== Caenorhabditis elegans vha-20, Vacuolar H ATPase [Q9XTY9] ==

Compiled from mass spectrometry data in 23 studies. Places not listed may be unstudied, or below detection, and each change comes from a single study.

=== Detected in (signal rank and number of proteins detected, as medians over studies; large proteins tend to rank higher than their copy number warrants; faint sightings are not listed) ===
- whole body  rank 760 of 5100 (5 studies, 520 to 3100)
- embryo  rank 890 of 1900 (1 study)
- whole animal  rank 1500 of 4700 (4 studies, 760 to 2400)
- larva  rank 1300 of 3300 (1 study)
- gonad  rank 1300 of 2700 (1 study)
- intestine  rank 1200 of 2100 (1 study)
- whole organism  rank 1700 of 4500 (5 studies, 1100 to 2300)
- adult worm  rank 1200 of 2100 (1 study)
- young adult  rank 2300 of 5200 (2 studies, 1300 to 3200)

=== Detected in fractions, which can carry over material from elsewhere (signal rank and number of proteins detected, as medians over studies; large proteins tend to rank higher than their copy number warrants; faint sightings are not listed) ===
- whole animal, polysomes  rank 740 of 2900 (1 study)
- whole-animal lysate, soluble fraction  rank 1200 of 4000 (1 study)

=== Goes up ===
- whole daf-2(e1370) mutant Caenorhabditis elegans larvae | L3 larvae (exiting dauer) vs dauer larvae | 9.5-fold (n=3)

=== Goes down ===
- embryo extracts of C. elegans expressing GFP-tagged SNA-2 and auxin-degron-tagged SNA-3 | 5-Ph-IAA-AM (SNA-3 degron depletion) vs DMSO | 2.4-fold (n=2)
- whole adult C. elegans worms | daf-2(e1370) vs wild type, both at day 15 of adulthood | 2.4-fold (n=4)
- whole adult Caenorhabditis elegans worms fed E. coli HT115 | adult day 12 vs adult day 2, both control RNAi | 1.7-fold (n=5)

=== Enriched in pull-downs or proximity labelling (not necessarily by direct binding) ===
- TurboID proximity-labelling pull-downs from adult Caenorhabditis elegans | TurboID::PRG-1 pull-down vs TurboID::PIE-1 3'UTR control | 2.8-fold (n=3)

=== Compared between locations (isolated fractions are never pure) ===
- Caenorhabditis elegans | gonad vs intestine, single-worm tissue | 6-fold lower (n=6)
- Caenorhabditis elegans | gonad vs intestine, tissue pooled from five worms | 3.3-fold lower (n=4)
- Caenorhabditis elegans | gonad vs intestine | 6-fold lower (n=3)